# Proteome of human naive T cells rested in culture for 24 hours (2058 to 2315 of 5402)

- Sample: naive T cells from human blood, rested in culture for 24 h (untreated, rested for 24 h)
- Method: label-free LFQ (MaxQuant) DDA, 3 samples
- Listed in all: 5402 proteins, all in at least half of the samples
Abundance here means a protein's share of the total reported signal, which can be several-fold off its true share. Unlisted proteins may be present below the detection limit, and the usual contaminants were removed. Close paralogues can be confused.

| gene name | share (ppm) |
| --- | --- |
| CLIP1 | 41 |
| NOC4L | 41 |
| TUBG1/TUBG2 | 41 |
| PPP3R1 | 41 |
| SH3GLB1 | 41 |
| RAB1B | 41 |
| HSD17B12 | 41 |
| CDK12 | 41 |
| NELFB | 41 |
| ARAF | 41 |
| DYNLRB1 | 41 |
| TOMM22 | 41 |
| TCF7 | 41 |
| MFAP1 | 41 |
| RPRD2 | 41 |
| HNRNPLL | 40 |
| AP3M1 | 40 |
| C7 | 40 |
| UTP20 | 40 |
| PGLYRP2 | 40 |
| CD99 | 40 |
| VWA8 | 40 |
| KLHL36 | 40 |
| UBE3A | 40 |
| HPF1 | 40 |
| ELAC2 | 40 |
| LIMS1 | 40 |
| DDRGK1 | 40 |
| NDUFB3 | 40 |
| DCAF1 | 40 |
| ACAD9 | 39 |
| CDC73 | 39 |
| TSFM | 39 |
| PPP6R3 | 39 |
| RABGGTA | 39 |
| AMPD3 | 39 |
| VIRMA | 39 |
| ATXN10 | 39 |
| IRF2BP2 | 39 |
| RASSF5 | 39 |
| TRIP12 | 39 |
| CLYBL | 39 |
| NDUFS4 | 39 |
| PFDN1 | 39 |
| FLI1 | 39 |
| DENR | 39 |
| WASHC5 | 39 |
| ATP5IF1 | 39 |
| HIKESHI | 39 |
| ATRX | 39 |
| RNF114 | 39 |
| MYDGF | 39 |
| EXOSC4 | 39 |
| COX7C | 39 |
| CENPV | 39 |
| EXOSC1 | 39 |
| INTS1 | 39 |
| CSTF2 | 39 |
| DBT | 38 |
| NRAS | 38 |
| NUDCD1 | 38 |
| HBS1L | 38 |
| UBA5 | 38 |
| PARP4 | 38 |
| MED27 | 38 |
| CTDP1 | 38 |
| PIK3R4 | 38 |
| MAP2K6 | 38 |
| HSPBP1 | 38 |
| NUDCD2 | 38 |
| DLG1 | 38 |
| RNF20 | 38 |
| THAP11 | 38 |
| FYN | 38 |
| CASP6 | 38 |
| DCTN4 | 38 |
| PCYT2 | 38 |
| PNPO | 37 |
| FECH | 37 |
| ARL2BP | 37 |
| TRMT10C | 37 |
| NOL6 | 37 |
| ATAD1 | 37 |
| LAMTOR1 | 37 |
| CNP | 37 |
| STK17B | 37 |
| TNPO2 | 37 |
| CAPN7 | 37 |
| CPT1A | 37 |
| VAMP2 | 37 |
| VEZF1 | 37 |
| NT5C | 37 |
| ZMPSTE24 | 37 |
| UBE2V2 | 37 |
| RAB3GAP1 | 37 |
| SURF4 | 37 |
| SMARCB1 | 37 |
| SEC24B | 37 |
| STXBP2 | 37 |
| MANF | 37 |
| TMEM263 | 37 |
| TIMM8A | 37 |
| SQSTM1 | 37 |
| AMBP | 37 |
| HTT | 37 |
| DRG2 | 37 |
| NAAA | 37 |
| RAB8B | 37 |
| SCRN2 | 37 |
| ANKRD13A | 37 |
| TMX3 | 37 |
| KAT7 | 36 |
| SEMA4D | 36 |
| RABIF | 36 |
| IKBKG | 36 |
| MBD2 | 36 |
| CNOT9 | 36 |
| IFIT5 | 36 |
| EXOSC7 | 36 |
| EBNA1BP2 | 36 |
| WDR6 | 36 |
| TXN2 | 36 |
| CARHSP1 | 36 |
| PPIL4 | 36 |
| SNX27 | 36 |
| ATOX1 | 36 |
| A0A0B4J2E5 | 36 |
| SCYL1 | 36 |
| H0YC42 | 36 |
| PPP4C | 36 |
| DHX38 | 36 |
| DYNLT3 | 36 |
| ADNP | 36 |
| MAX | 36 |
| IDH1 | 36 |
| PMVK | 36 |
| MAP2K3 | 36 |
| EIF2B3 | 36 |
| ABI3 | 36 |
| COASY | 36 |
| VPS35L | 36 |
| CHD2 | 35 |
| ZCCHC8 | 35 |
| USP4 | 35 |
| GLIPR2 | 35 |
| HECA | 35 |
| MX1 | 35 |
| POGZ | 35 |
| GBE1 | 35 |
| DCP1A | 35 |
| RNF2 | 35 |
| RNF31 | 35 |
| ZZEF1 | 35 |
| FNTA | 35 |
| CHKB | 35 |
| ATP5F1E/ATP5F1EP2 | 35 |
| POLR2G | 35 |
| GMEB2 | 35 |
| NADK2 | 35 |
| LAS1L | 35 |
| PPP1CC | 35 |
| NAXD | 35 |
| RBBP9 | 35 |
| PBXIP1 | 35 |
| MOCS3 | 35 |
| RBM26 | 35 |
| PABPC4 | 35 |
| CREBBP | 35 |
| RNF113A | 35 |
| SMARCC1 | 35 |
| TCAF2 | 35 |
| PRKACA | 35 |
| FKBP8 | 35 |
| LRCH3 | 35 |
| RAP2C | 35 |
| ATG3 | 35 |
| NDUFAF4 | 35 |
| ISG15 | 35 |
| SORD | 34 |
| RPP30 | 34 |
| HGS | 34 |
| PYM1 | 34 |
| ARFGAP2 | 34 |
| ARID4B | 34 |
| CCS | 34 |
| NHEJ1 | 34 |
| WDR33 | 34 |
| PMPCB | 34 |
| TLE5 | 34 |
| CRYBG1 | 34 |
| SRPRA | 34 |
| TFG | 34 |
| CPOX | 34 |
| CASP8 | 34 |
| MLEC | 34 |
| PPP3CA | 34 |
| MBD1 | 34 |
| PECR | 34 |
| ABCF2 | 34 |
| PEF1 | 34 |
| MRPL15 | 34 |
| CHMP4A | 34 |
| WBP2 | 34 |
| FBLN1 | 34 |
| OGA | 33 |
| BOP1 | 33 |
| NSUN5 | 33 |
| TMED9 | 33 |
| RPAP3 | 33 |
| KLC1 | 33 |
| PCBP3 | 33 |
| HIP1R | 33 |
| PPT1 | 33 |
| PPP1R21 | 33 |
| UBQLN2 | 33 |
| GCC2 | 33 |
| MRPL46 | 33 |
| CPT2 | 33 |
| CD81 | 33 |
| NOL9 | 33 |
| ITGB1 | 33 |
| MORF4L1 | 33 |
| CTPS1 | 33 |
| EP400 | 33 |
| TP53BP1 | 33 |
| HMGCL | 33 |
| ITPR1 | 33 |
| DHRS4 | 33 |
| A1BG | 33 |
| WDR81 | 33 |
| TIA1 | 33 |
| REPS1 | 33 |
| LRRC40 | 33 |
| QKI | 33 |
| PIK3CA | 33 |
| PPP2CA | 33 |
| CNOT2 | 33 |
| CCDC22 | 32 |
| PDCL3 | 32 |
| BCR | 32 |
| RDH14 | 32 |
| SEPHS2 | 32 |
| ATP2B4 | 32 |
| TPM3 | 32 |
| C1S | 32 |
| RAB5B | 32 |
| MDN1 | 32 |
| LAMTOR5 | 32 |
| FAHD1 | 32 |
| MIOS | 32 |
| TMA16 | 32 |
| MPHOSPH10 | 32 |
| GNA13 | 32 |
| PSTPIP1 | 32 |
| NLRC3 | 32 |
| GBP4 | 32 |
| ABRAXAS2 | 32 |
| MAPKAPK2 | 32 |